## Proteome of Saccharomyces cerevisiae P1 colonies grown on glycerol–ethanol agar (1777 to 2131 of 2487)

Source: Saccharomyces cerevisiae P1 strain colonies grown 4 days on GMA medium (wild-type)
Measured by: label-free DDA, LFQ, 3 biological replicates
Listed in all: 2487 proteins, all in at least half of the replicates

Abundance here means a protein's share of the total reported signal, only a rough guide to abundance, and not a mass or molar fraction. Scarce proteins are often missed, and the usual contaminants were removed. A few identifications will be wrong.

gene	abundance (ppm)	detected_in
GET4	15	3/3
TAF4	15	3/3
WHI2	15	3/3
LSB5	15	3/3
YLR345W	15	3/3
ECM38	15	3/3
TFG1	15	3/3
CAT5	15	3/3
FMP40	15	3/3
NAM9	15	3/3
SRP54	15	3/3
NOC2	15	3/3
SKG1	15	3/3
RFC2	15	3/3
YMC1	15	3/3
GTB1	15	3/3
RRP3	15	3/3
YDR262W	15	3/3
PCL8	15	3/3
TSA2	15	3/3
TFC7	14	3/3
LEC1	14	3/3
MSN5	14	3/3
COB/BI4/BI2/…	14	3/3
NUP1	14	3/3
NPR1	14	3/3
MDE1	14	3/3
MRPL15	14	3/3
RTS1	14	3/3
YOR111W	14	3/3
EAF6	14	3/3
COQ6	14	3/3
RPD3	14	3/3
RRP4	14	3/3
CAF120	14	2/3
YKL187C	14	3/3
YGR210C	14	3/3
RPB11	14	3/3
EUG1	14	3/3
OTU1	14	3/3
SAM50	14	3/3
ARP7	14	3/3
DPH2	14	3/3
DIS3	14	3/3
ERO1	14	3/3
GYP7	14	3/3
MIG1	14	3/3
TAF12	14	3/3
YTM1	14	3/3
RSC6	14	3/3
LCP5	14	3/3
SEF1	14	3/3
NUP100	13	3/3
UME6	13	3/3
ADE8	13	3/3
COG8	13	3/3
LCL2	13	3/3
AIM19	13	3/3
PLP2	13	3/3
FBP26	13	3/3
MDL2	13	3/3
CSL4	13	3/3
KRE33	13	3/3
URB1	13	3/3
TBF1	13	3/3
POM33	13	3/3
YER134C	13	3/3
BUD21	13	3/3
YHI9	13	3/3
NFS1	13	3/3
SER2	13	3/3
NOP6	13	3/3
UMP1	13	3/3
PSK1	13	3/3
CPP1	13	3/3
RRP12	13	3/3
MGM1	13	3/3
APT2	13	3/3
CDC1	13	3/3
RPC53	13	3/3
FOL2	13	3/3
HSL7	13	3/3
SRP40	13	3/3
SCD5	13	3/3
VTS1	13	3/3
UBA2	13	3/3
SAF1	13	3/3
YIR035C	13	3/3
GAL11	13	3/3
RMD9	13	3/3
SCS7	13	3/3
WHI4	13	3/3
ERJ5	13	3/3
INA22	13	3/3
RTF1	13	3/3
GLE2	13	3/3
TRM82	13	3/3
HOC1	13	3/3
MRPL25	13	3/3
VID30	13	3/3
NRD1	13	3/3
RIX1	12	3/3
WHI3	12	3/3
SPC42	12	2/3
FMP27	12	3/3
CSR2	12	3/3
NOP7	12	3/3
LYS4	12	3/3
TRA1	12	3/3
ARP9	12	3/3
FMC1	12	3/3
POL5	12	3/3
FMN1	12	3/3
MCM4	12	3/3
PRS3	12	3/3
ASG1	12	3/3
CDC36	12	3/3
AAD14	12	3/3
SLK19	12	3/3
YAK1	12	3/3
ASM4	12	3/3
OTU2	12	3/3
SPB1	12	3/3
PRP19	12	3/3
YGR017W	12	3/3
SAN1	12	3/3
CTR9	12	3/3
BUD4	12	3/3
MAK5	12	3/3
YEL043W	12	3/3
POP2	12	3/3
YGK1	12	3/3
NYV1	12	3/3
NCA3	12	3/3
ATG1	12	3/3
THI80	12	3/3
PRM15	12	3/3
PDC5	12	3/3
CDC55	11	3/3
PAN3	11	3/3
HER1	11	3/3
TIM54	11	3/3
IOC3	11	3/3
VHS2	11	3/3
RRP1	11	3/3
TIM12	11	3/3
YGR111W	11	3/3
YJR149W	11	3/3
FPS1	11	2/3
NUP133	11	3/3
YPL107W	11	3/3
BRX1	11	2/3
COA3	11	3/3
SOK2	11	3/3
YIL108W	11	3/3
MIT1	11	3/3
CKB2	11	3/3
MED11	11	3/3
GET1	11	3/3
SMX2	11	3/3
SRO7	11	3/3
APL4	11	3/3
DAP2	11	3/3
YDR061W	11	3/3
GPA1	11	3/3
RBG1	11	3/3
GCD2	11	3/3
YBR096W	11	3/3
MLP2	11	3/3
GCD1	11	3/3
SRB4	11	3/3
EPS1	11	3/3
NMA1	11	3/3
AOS1	11	3/3
LEA1	11	3/3
YDL144C	11	3/3
NIC96	11	3/3
MCM5	11	3/3
PSD1	11	3/3
BRE1	11	3/3
NKP1	11	3/3
TMT1	11	3/3
SFH5	11	3/3
AIM10	11	3/3
FAR8	11	3/3
NSG2	11	3/3
CSE2	11	3/3
STE50	11	3/3
ECM21	10	3/3
TCD2	10	3/3
HEH2	10	3/3
TAH1	10	3/3
PPA2	10	3/3
RPA43	10	3/3
YCH1	10	3/3
SPT7	10	3/3
MON2	10	2/3
KTR6	10	3/3
PAP1	10	3/3
BCK2	10	3/3
DNF1	10	3/3
RER1	10	3/3
YLR173W	10	3/3
MRPL49	10	3/3
ROM2	10	3/3
SEC1	10	3/3
RRP15	10	3/3
KAP104	10	3/3
LTV1	10	3/3
CHA1	10	3/3
TAF5	10	2/3
CDC26	10	2/3
NUP170	10	2/3
BYE1	10	3/3
CTI6	10	3/3
NUC1	10	3/3
MET12	10	3/3
PBY1	10	3/3
GIR2	10	3/3
ZNG1	10	3/3
MNN11	10	3/3
YPL229W	9.9	3/3
PTA1	9.9	3/3
PXL1	9.9	3/3
GRX8	9.9	3/3
CDC34	9.9	3/3
VAC7	9.8	3/3
ERG11	9.8	2/3
BNA7	9.8	3/3
RAD9	9.8	3/3
SLG1	9.8	3/3
SNA4	9.8	2/3
ELP2	9.8	3/3
MRPS5	9.8	3/3
MRPL33	9.8	3/3
YBL036C	9.8	2/3
SUA7	9.8	3/3
MRPS18	9.7	3/3
MAD1	9.7	3/3
BUD6	9.6	3/3
EMC2	9.6	3/3
NCA2	9.6	3/3
ERR3/ERR2/ERR1	9.6	2/3
FUB1	9.6	3/3
CBC2	9.6	3/3
ACO2	9.6	3/3
IKI3	9.5	3/3
NUP188	9.5	3/3
MET4	9.4	3/3
VMA22	9.4	2/3
MCM7	9.4	3/3
ENP1	9.3	3/3
TIP41	9.3	3/3
UBP2	9.3	3/3
YJL218W	9.3	3/3
ORM1	9.2	3/3
FSH3	9.2	3/3
ARP8	9.1	3/3
MRPL24	9.1	3/3
NSA1	9.1	3/3
PAH1	9.1	3/3
HPR1	9.1	3/3
AGE2	9.1	3/3
YKL023W	9.1	3/3
ERG8	9.1	3/3
KRR1	9	3/3
YJR142W	9	3/3
MRPL35	9	3/3
NUP120	9	3/3
OST3	9	3/3
SEC3	9	3/3
CNA1	8.9	3/3
SSU72	8.9	3/3
RIA1	8.9	3/3
CWC21	8.9	2/3
DBP1	8.9	3/3
MEU1	8.9	3/3
ORM2	8.9	3/3
SQT1	8.9	2/3
MSO1	8.9	3/3
YIL077C	8.9	3/3
ARG8	8.9	3/3
NMD3	8.9	3/3
HMT1	8.8	3/3
VPS9	8.8	3/3
SPT2	8.8	2/3
YPR089W	8.8	3/3
GEP7	8.7	3/3
YGR266W	8.7	3/3
TFB5	8.7	3/3
SCH9	8.7	3/3
FPK1	8.6	3/3
HER2	8.6	3/3
UTP13	8.6	3/3
BOL2	8.6	3/3
HPC2	8.5	3/3
DPP1	8.5	3/3
YPQ1	8.4	3/3
MAL12/MAL32	8.4	3/3
RQT4	8.4	3/3
YCR087C-A	8.4	3/3
RSC3	8.4	3/3
RPC17	8.4	3/3
VPS75	8.3	3/3
ATP12	8.3	3/3
THP2	8.3	3/3
MAF1	8.3	3/3
PNS1	8.3	2/3
HIS6	8.3	3/3
ACL4	8.2	3/3
EFM4	8.2	3/3
SGF29	8.2	3/3
PHM7	8.2	3/3
YPK2	8.1	3/3
EMW1	8.1	3/3
NUP84	8.1	3/3
YLR307C-A	8.1	2/3
BEM2	8	3/3
GNP1	8	3/3
AIR2	8	3/3
YAE1	8	3/3
YMR206W	7.9	3/3
UTP9	7.9	3/3
DEP1	7.9	3/3
ERG4	7.9	3/3
UTP10	7.9	3/3
APL2	7.9	3/3
RCR2	7.9	3/3
POL12	7.9	3/3
APQ12	7.9	3/3
NNT1	7.8	3/3
CHO2	7.8	3/3
VPS29	7.8	3/3
IES2	7.8	3/3
ALB1	7.8	3/3
YBL055C	7.7	3/3
NAR1	7.7	3/3
MED2	7.7	3/3
YCL012C	7.7	3/3
ATG20	7.7	3/3
YGL039W	7.6	3/3
ABD1	7.6	3/3
NAS2	7.6	3/3
YPT6	7.6	3/3
NAT5	7.6	3/3
POS5	7.5	3/3
EMC4	7.5	2/3
ARG82	7.4	3/3
JSN1	7.4	3/3
IBA57	7.4	3/3
RCO1	7.3	3/3
RIB1	7.3	3/3
LRP1	7.3	3/3
DOP1	7.3	3/3
SEC72	7.3	3/3